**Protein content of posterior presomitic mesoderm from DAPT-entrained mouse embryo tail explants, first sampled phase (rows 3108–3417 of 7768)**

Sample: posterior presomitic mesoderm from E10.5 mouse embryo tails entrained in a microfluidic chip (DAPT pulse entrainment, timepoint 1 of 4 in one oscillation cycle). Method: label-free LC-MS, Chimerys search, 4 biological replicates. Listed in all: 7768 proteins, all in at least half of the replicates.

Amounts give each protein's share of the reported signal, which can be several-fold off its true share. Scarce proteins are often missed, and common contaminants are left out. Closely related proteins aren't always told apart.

| symbol | protein | share (ppm) |
| --- | --- | --- |
| Drosha | Ribonuclease 3 | 25 |
| Prune1 | Exopolyphosphatase PRUNE1 | 25 |
| Cracd | Capping protein-inhibiting regulator of actin dynamics | 25 |
| Rtf2 | Putative uncharacterized protein | 25 |
| Stam2 | Signal transducing adapter molecule 2 | 25 |
| Camsap3 | Calmodulin-regulated spectrin-associated protein 3 | 25 |
| Fbxo22 | F-box only protein 22 | 25 |
| Bcl7a | B-cell CLL/lymphoma 7 protein family member A | 25 |
| Sumf2 | Inactive C-alpha-formylglycine-generating enzyme 2 | 25 |
| Prkci | Protein kinase C | 25 |
| Znf568 | Zinc finger protein 568 | 25 |
| Rcbtb2 | RCC1 and BTB domain-containing protein 2 | 25 |
| Ube2e2 | Ubiquitin-conjugating enzyme E2 E2 | 25 |
| Kif13b | Kinesin family member 13B | 25 |
| Rpusd2 | Pseudouridylate synthase RPUSD2 | 25 |
| Ndufa12 | NADH dehydrogenase [ubiquinone] 1 alpha subcomplex subunit 12 | 25 |
| Dyrk1a | Dual-specificity tyrosine-phosphorylation-regulated kinase 1A | 25 |
| Rnaset2b | Ribonuclease T2-B | 24 |
| Nptn | Neuroplastin | 24 |
| Ssr4 | Putative uncharacterized protein | 24 |
| Nfxl1 | Nuclear transcription factor, X-box-binding-like 1 | 24 |
| Fut11 | Fucosyltransferase 11 | 24 |
| Ndrg3 | Protein NDRG3 | 24 |
| Arfgap1 | ADP-ribosylation factor GTPase-activating protein 1 | 24 |
| Spen | Msx2-interacting protein | 24 |
| Cog7 | Conserved oligomeric Golgi complex subunit 7 | 24 |
| Trip11 | Thyroid hormone receptor interactor 11 | 24 |
| Pcbd1 | Pterin-4-alpha-carbinolamine dehydratase | 24 |
| Paxbp1 | Uncharacterized protein | 24 |
| Cfap20 | Cilia- and flagella-associated protein 20 | 24 |
| Khdc4 | KH homology domain-containing protein 4 | 24 |
| Foxk1 | Forkhead box protein K1 | 24 |
| Magt1 | Magnesium transporter protein 1 | 24 |
| Usp42 | Ubiquitin carboxyl-terminal hydrolase 42 | 24 |
| Fras1 | Extracellular matrix organizing protein FRAS1 | 24 |
| Nudt9 | ADP-ribose pyrophosphatase, mitochondrial | 24 |
| Ppa2 | Inorganic pyrophosphatase 2, mitochondrial | 24 |
| Mecp2 | Methyl-CpG-binding protein 2 | 24 |
| Mettl3 | N6-adenosine-methyltransferase subunit METTL3 | 24 |
| Tmed4 | Transmembrane emp24 domain-containing protein 4 | 24 |
| Apip | Methylthioribulose-1-phosphate dehydratase | 24 |
| Dlg3 | Discs, large homolog 3 (Drosophila), isoform CRA_c | 24 |
| Gse1 | Genetic suppressor element 1 | 24 |
| Hoxc12 | Homeobox protein Hox-C12 | 24 |
| Pex14 | Peroxisomal membrane protein PEX14 | 24 |
| Ltn1 | E3 ubiquitin-protein ligase listerin | 24 |
| Pcdh8 | Protocadherin-8 | 24 |
| Dock11 | Dedicator of cytokinesis protein 11 | 24 |
| Washc1 | WASH complex subunit 1 | 24 |
| Rrp15 | RRP15-like protein | 24 |
| Acot9 | Acyl-coenzyme A thioesterase 9, mitochondrial | 24 |
| Riok2 | Serine/threonine-protein kinase RIO2 | 24 |
| Sinhcaf | SIN3-HDAC complex-associated factor | 24 |
| Chchd4 | Mitochondrial intermembrane space import and assembly protein 40 | 24 |
| Prkdc | DNA-dependent protein kinase catalytic subunit | 24 |
| Sik3 | Serine/threonine-protein kinase SIK3 | 24 |
| Ifitm2 | Interferon-induced transmembrane protein 2 | 24 |
| Fnbp1 | Formin-binding protein 1 | 24 |
| Rars2 | Probable arginine--tRNA ligase, mitochondrial | 24 |
| Kif20b | Kif20b protein | 24 |
| Atg5 | Autophagy protein 5 | 24 |
| Golim4 | Golgi integral membrane protein 4 | 24 |
| Heatr3 | HEAT repeat-containing protein 3 | 24 |
| Mcts1 | Malignant T-cell-amplified sequence 1 | 24 |
| Prkag2 | Protein kinase, AMP-activated, gamma 2 non-catalytic subunit, isoform CRA_c | 24 |
| Serpinc1 | Antithrombin | 24 |
| Itpk1 | Inositol-tetrakisphosphate 1-kinase | 24 |
| N4bp2 | NEDD4-binding protein 2 | 24 |
| Syap1 | Synapse-associated protein 1 | 24 |
| Snip1 | Smad nuclear-interacting protein 1 | 24 |
| Zwilch | Protein zwilch homolog | 24 |
| Emilin1 | Putative uncharacterized protein | 24 |
| Mrpl3 | Mitochondrial ribosomal protein L3 | 24 |
| Nelfcd | Negative elongation factor D | 24 |
| Kdm5a | Lysine-specific demethylase 5A | 24 |
| Pask | PAS domain containing serine/threonine kinase | 24 |
| Golga4 | Golgin subfamily A member 4 | 24 |
| Otud6b | OTU domain-containing protein 6B | 24 |
| Pmf1 | Polyamine-modulated factor 1 | 24 |
| Meaf6 | Chromatin modification-related protein MEAF6 | 24 |
| Blvra | Biliverdin reductase A | 24 |
| Qser1 | Glutamine and serine-rich protein 1 | 23 |
| Iah1 | Isoamyl acetate-hydrolyzing esterase 1 homolog | 23 |
| Mrpl44 | Large ribosomal subunit protein mL44 | 23 |
| Lrch3 | DISP complex protein LRCH3 | 23 |
| Dnaaf5 | Dynein axonemal assembly factor 5 | 23 |
| Fads2 | Acyl-CoA 6-desaturase | 23 |
| Ube2h | Putative uncharacterized protein | 23 |
| Senp7 | Sentrin-specific protease 7 | 23 |
| Snrnp27 | U4/U6.U5 small nuclear ribonucleoprotein 27 kDa protein | 23 |
| Mrpl38 | Large ribosomal subunit protein mL38 | 23 |
| Ncapd3 | Jacobsen syndrome region 2 protein | 23 |
| Gss | Glutathione synthetase | 23 |
| Pih1d1 | PIH1 domain-containing protein 1 | 23 |
| Rasa1 | RAS p21 protein activator 1 | 23 |
| Prpf18 | Pre-mRNA-splicing factor 18 | 23 |
| Far1 | Fatty acyl-CoA reductase 1 | 23 |
| Gbe1 | 1,4-alpha-glucan-branching enzyme | 23 |
| Ndufb3 | NADH dehydrogenase [ubiquinone] 1 beta subcomplex subunit 3 | 23 |
| Stk26 | Serine/threonine-protein kinase 26 | 23 |
| Kctd15 | BTB/POZ domain-containing protein KCTD15 | 23 |
| Pold3 | DNA polymerase delta subunit 3 | 23 |
| Ptar1 | Protein prenyltransferase alpha subunit repeat-containing 1 | 23 |
| Dars2 | Aspartate--tRNA ligase, mitochondrial | 23 |
| Polr3e | Putative uncharacterized protein | 23 |
| Phc2 | Polyhomeotic-like protein 2 | 23 |
| Haus3 | HAUS augmin-like complex subunit 3 | 23 |
| Clns1a | Chloride channel, nucleotide-sensitive, 1A | 23 |
| Scly | Selenocysteine lyase | 23 |
| Cog4 | Conserved oligomeric Golgi complex subunit 4 | 23 |
| Ccnyl1 | Cyclin-Y-like protein 1 | 23 |
| Toe1 | Target of EGR1 protein 1 | 23 |
| Pcf11 | Pre-mRNA cleavage complex 2 protein Pcf11 | 23 |
| Ppp1r2 | Protein phosphatase inhibitor 2 | 23 |
| Tars2 | Threonine--tRNA ligase, mitochondrial | 23 |
| Vat1 | Putative uncharacterized protein | 23 |
| QNG1 | Queuosine 5'-phosphate N-glycosylase/hydrolase | 23 |
| Nelfe | Negative elongation factor E | 23 |
| Cadm1 | Cell adhesion molecule 1 | 23 |
| Rhot2 | Mitochondrial Rho GTPase 2 | 23 |
| Nfs1 | Cysteine desulfurase | 23 |
| Rxrb | Retinoid X receptor beta | 23 |
| Klhl9 | Kelch-like protein 9 | 23 |
| Zscan21 | Zinc finger and SCAN domain-containing protein 21 | 23 |
| Mrpl58 | Large ribosomal subunit protein mL62 | 23 |
| Tasor | Protein TASOR | 23 |
| Nudt3 | Diphosphoinositol polyphosphate phosphohydrolase 1 | 23 |
| Slit2 | Slit homolog 2 protein | 23 |
| Gcsh | Glycine cleavage system H protein, mitochondrial | 23 |
| Rwdd1 | RWD domain-containing protein 1 | 23 |
| Smap | Small acidic protein | 23 |
| Klhl22 | Kelch-like protein 22 | 23 |
| Ptp4a2 | Protein tyrosine phosphatase type IVA 2 | 23 |
| Pip4p2 | Type 2 phosphatidylinositol 4,5-bisphosphate 4-phosphatase | 23 |
| Ttc4 | Putative uncharacterized protein | 23 |
| Rdh13 | Retinol dehydrogenase 13 | 22 |
| Agk | Acylglycerol kinase, mitochondrial | 22 |
| Actbl2 | Beta-actin-like protein 2 | 22 |
| Kntc1 | Kinetochore-associated protein 1 | 22 |
| Ice2 | Little elongation complex subunit 2 | 22 |
| Fanci | Fanconi anemia group I protein homolog | 22 |
| Stam | Putative uncharacterized protein | 22 |
| Commd3 | COMM domain-containing protein 3 | 22 |
| Dnaaf9 | Dynein axonemal assembly factor 9 | 22 |
| Nanp | N-acylneuraminate-9-phosphatase | 22 |
| Hdhd2 | Haloacid dehalogenase-like hydrolase domain-containing protein 2 | 22 |
| Heg1 | Protein HEG homolog 1 | 22 |
| Mrps6 | Small ribosomal subunit protein bS6m | 22 |
| Zfp644 | Zinc finger protein 644 | 22 |
| Taco1 | Translational activator of cytochrome c oxidase 1 | 22 |
| Atxn7l3b | Ataxin-7-like protein 3B | 22 |
| Peg3 | Paternally-expressed gene 3 protein | 22 |
| Exosc4 | Exosome complex component RRP41 | 22 |
| Zmpste24 | CAAX prenyl protease 1 homolog | 22 |
| Exoc5 | Exocyst complex component 5 | 22 |
| Selenof | Selenoprotein F | 22 |
| Igf2 | Insulin-like growth factor 2 | 22 |
| Dhodh | Dihydroorotate dehydrogenase (quinone), mitochondrial | 22 |
| Cxxc1 | CXXC finger 1 (PHD domain), isoform CRA_f | 22 |
| Mmp2 | Matrix metallopeptidase 2 | 22 |
| Ube2s | MCG20927, isoform CRA_b | 22 |
| Psmg2 | Proteasome assembly chaperone 2 | 22 |
| Cobll1 | Cordon-bleu protein-like 1 | 22 |
| Rftn1 | Raftlin | 22 |
| Eef1akmt1 | EEF1A lysine methyltransferase 1 | 22 |
| Slit3 | Slit homolog 3 (Drosophila) | 22 |
| Nsmce3 | MFLJ00211 protein | 22 |
| Slc39a10 | Zinc transporter ZIP10 | 22 |
| Stxbp3 | Syntaxin-binding protein 3 | 22 |
| Anapc2 | MKIAA1406 protein | 22 |
| Wipi2 | WD repeat domain phosphoinositide-interacting protein 2 | 22 |
| Ptgr1 | Prostaglandin reductase 1 | 22 |
| Usp8 | Ubiquitin carboxyl-terminal hydrolase 8 | 22 |
| Dcaf1 | DDB1- and CUL4-associated factor 1 | 22 |
| Cep43 | Centrosomal protein 43 | 22 |
| Ubl7 | Putative uncharacterized protein | 22 |
| Lcmt1 | Leucine carboxyl methyltransferase 1 | 22 |
| Ppp3ca | Protein phosphatase 3 catalytic subunit alpha | 22 |
| Reps1 | RalBP1-associated Eps domain-containing protein 1 | 22 |
| Plxnb1 | Plexin-B1 | 22 |
| Lpcat1 | Lysophosphatidylcholine acyltransferase 1 | 22 |
| Mlst8 | Target of rapamycin complex subunit LST8 | 22 |
| Sap30 | Histone deacetylase complex subunit SAP30 | 22 |
| Cwf19l2 | CWF19-like protein 2 | 22 |
| Haus5 | HAUS augmin-like complex subunit 5 | 22 |
| Ranbp9 | Ran-binding protein 9 | 22 |
| Snap47 | Synaptosomal-associated protein 47 | 22 |
| Ndc1 | Nucleoporin NDC1 | 22 |
| Smg1 | Serine/threonine-protein kinase SMG1 | 22 |
| Dhx33 | ATP-dependent RNA helicase DHX33 | 22 |
| Apaf1 | Apoptotic protease-activating factor 1 | 22 |
| Mtx2 | Metaxin-2 | 22 |
| Apoe | Apolipoprotein E, isoform CRA_h | 22 |
| Suv39h1 | Histone-lysine N-methyltransferase | 21 |
| Ndufc2 | NADH dehydrogenase [ubiquinone] 1 subunit C2 | 21 |
| Spast | Spastin | 21 |
| Crtap | Cartilage-associated protein | 21 |
| Rhot1 | Mitochondrial Rho GTPase 1 | 21 |
| Nsrp1 | Nuclear speckle splicing regulatory protein 1 | 21 |
| Exoc1 | Exocyst complex component 1 | 21 |
| Npc2 | Putative uncharacterized protein | 21 |
| Supv3l1 | ATP-dependent RNA helicase SUPV3L1, mitochondrial | 21 |
| Txnrd2 | Thioredoxin reductase 2, mitochondrial | 21 |
| Brcc3 | Lys-63-specific deubiquitinase BRCC36 | 21 |
| Mtmr2 | Phosphatidylinositol-3,5-bisphosphate 3-phosphatase MTMR2 | 21 |
| Tpbg | Trophoblast glycoprotein | 21 |
| Rrp8 | Ribosomal RNA-processing protein 8 | 21 |
| Rrp1 | Ribosomal RNA processing protein 1 homolog A | 21 |
| Nfu1 | NFU1 iron-sulfur cluster scaffold homolog, mitochondrial | 21 |
| Ermp1 | Endoplasmic reticulum metallopeptidase 1 | 21 |
| Znf830 | Zinc finger protein 830 | 21 |
| Maged1 | Putative uncharacterized protein | 21 |
| Fryl | FRY-like transcription coactivator | 21 |
| Zfhx3 | Zinc finger homeobox protein 3 | 21 |
| Rbm42 | RNA-binding protein 42 | 21 |
| Myl3 | Myosin light chain 3 | 21 |
| Lnpk | Endoplasmic reticulum junction formation protein lunapark | 21 |
| Hoxd13 | Homeobox protein Hox-D13 | 21 |
| Mrps17 | Small ribosomal subunit protein uS17m | 21 |
| Commd2 | COMM domain-containing protein 2 | 21 |
| Abitram | Protein Abitram | 21 |
| Pigt | Putative uncharacterized protein | 21 |
| Prxl2a | Putative uncharacterized protein | 21 |
| Hccs | Holocytochrome c-type synthase | 21 |
| Cdc34 | Ubiquitin-conjugating enzyme E2 R1 | 21 |
| Nfyc | Nuclear transcription factor Y subunit gamma | 21 |
| Exoc4 | MKIAA1699 protein | 21 |
| Pnkp | Bifunctional polynucleotide phosphatase/kinase | 21 |
| Cwc25 | Pre-mRNA-splicing factor CWC25 homolog | 21 |
| Chtf18 | CTF18, chromosome transmission fidelity factor 18 homolog (S. cerevisiae), isoform CRA_a | 21 |
| Crbn | Protein cereblon | 21 |
| Haus1 | HAUS augmin-like complex subunit 1 | 21 |
| Pik3r4 | Phosphatidylinositol 3 kinase, regulatory subunit, polypeptide 4, p150 | 21 |
| Unc119 | Putative uncharacterized protein | 21 |
| Hs1bp3 | HCLS1-binding protein 3 | 21 |
| Irf3 | Interferon regulatory factor 3, isoform CRA_a | 21 |
| Scrn2 | Secernin-2 | 21 |
| Pdxk | Pyridoxal kinase | 21 |
| Pawr | PRKC apoptosis WT1 regulator protein | 21 |
| Cyrib | CYFIP-related Rac1 interactor B | 21 |
| Casc3 | Protein CASC3 | 21 |
| Sirt6 | NAD-dependent protein deacylase sirtuin-6 | 21 |
| Bola1 | BolA-like protein 1 | 21 |
| Znf687 | Zinc finger protein 687 | 21 |
| Golm1 | Putative uncharacterized protein | 21 |
| Rpap1 | RNA polymerase II-associated protein 1 | 21 |
| Mrc2 | C-type mannose receptor 2 | 21 |
| Ethe1 | Persulfide dioxygenase ETHE1, mitochondrial | 21 |
| Ss18 | Protein SSXT | 21 |
| Nacc1 | Nucleus accumbens-associated protein 1 | 21 |
| Vangl2 | MKIAA1215 protein | 21 |
| Ndufa2 | NADH dehydrogenase [ubiquinone] 1 alpha subcomplex subunit 2 | 21 |
| Lmna | Prelamin-A/C | 21 |
| Prepl | Prolyl endopeptidase-like | 21 |
| Hmmr | Hyaluronan mediated motility receptor | 21 |
| Uqcc2 | Ubiquinol-cytochrome c reductase complex assembly factor 2 | 21 |
| Haus4 | HAUS augmin-like complex subunit 4 | 21 |
| Ube2g1 | Ubiquitin-conjugating enzyme E2 G1 | 21 |
| App | Amyloid-beta precursor protein | 21 |
| Pef1 | Peflin | 21 |
| Sema4c | Semaphorin-4C | 21 |
| Stat1 | Signal transducer and activator of transcription | 21 |
| Dnajc17 | DnaJ homolog subfamily C member 17 | 21 |
| Lamc2 | Laminin subunit gamma-2 | 21 |
| Brox | BRO1 domain-containing protein BROX | 21 |
| Ppig | Peptidyl-prolyl cis-trans isomerase G | 21 |
| Gcdh | Glutaryl-CoA dehydrogenase, mitochondrial | 21 |
| Fads1 | Acyl-CoA (8-3)-desaturase | 21 |
| Ndufb5 | Putative uncharacterized protein | 21 |
| Tab1 | TGF-beta-activated kinase 1 and MAP3K7-binding protein 1 | 21 |
| Lmo2 | Rhombotin-2 | 21 |
| Tcf20 | Transcription factor 20 | 21 |
| Emsy | BRCA2-interacting transcriptional repressor EMSY | 21 |
| Espl1 | Separin | 21 |
| Erbin | Erbb2 interacting protein | 21 |
| Gphn | Gephyrin | 21 |
| Ube2v2 | Ubiquitin-conjugating enzyme E2 variant 2 | 21 |
| Parva | Alpha-parvin | 21 |
| Nipsnap1 | Protein NipSnap homolog 1 | 21 |
| Melk | Maternal embryonic leucine zipper kinase | 21 |
| Atp6v1d | V-type proton ATPase subunit D | 21 |
| Esrp1 | Epithelial-splicing regulatory protein 1 | 21 |
| Aif1l | Allograft inflammatory factor 1-like | 21 |
| Gfm2 | Ribosome-releasing factor 2, mitochondrial | 21 |
| Cbll1 | E3 ubiquitin-protein ligase Hakai | 21 |
| Smpd2 | Sphingomyelin phosphodiesterase 2 | 21 |
| Get4 | Golgi to ER traffic protein 4 homolog | 21 |
| Tbcc | Tubulin-specific chaperone C | 20 |
| Fbxl19 | F-box/LRR-repeat protein 19 | 20 |
| Jmy | Junction-mediating and -regulatory protein | 20 |
| Nusap1 | Nucleolar and spindle-associated protein 1 | 20 |
| Sqstm1 | Sequestosome-1 | 20 |
| Gcc1 | GRIP and coiled-coil domain-containing protein 1 | 20 |
| Vps33b | Vacuolar protein sorting-associated protein 33B | 20 |
| Helz | Probable helicase with zinc finger domain | 20 |
| Srek1 | Splicing regulatory glutamine/lysine-rich protein 1 | 20 |
| Atp1a2 | Sodium/potassium-transporting ATPase subunit alpha | 20 |
| Tsr2 | Pre-rRNA-processing protein TSR2 homolog | 20 |
| L2hgdh | L-2-hydroxyglutarate dehydrogenase, mitochondrial | 20 |
| Vps51 | Vacuolar protein sorting-associated protein 51 homolog | 20 |
| Rreb1 | Ras-responsive element-binding protein 1 | 20 |
| Ufm1 | Ubiquitin-fold modifier 1 | 20 |
| Golph3 | Golgi phosphoprotein 3 | 20 |
| Vps16 | Vacuolar protein sorting 16 (Yeast) | 20 |
| Mettl13 | eEF1A lysine and N-terminal methyltransferase | 20 |
| Il17rd | Interleukin-17 receptor D | 20 |
| Kcmf1 | E3 ubiquitin-protein ligase KCMF1 | 20 |
| Bag5 | BAG family molecular chaperone regulator 5 | 20 |
| Tomm5 | Mitochondrial import receptor subunit TOM5 homolog | 20 |
| Exoc7 | Exocyst complex component 7 | 20 |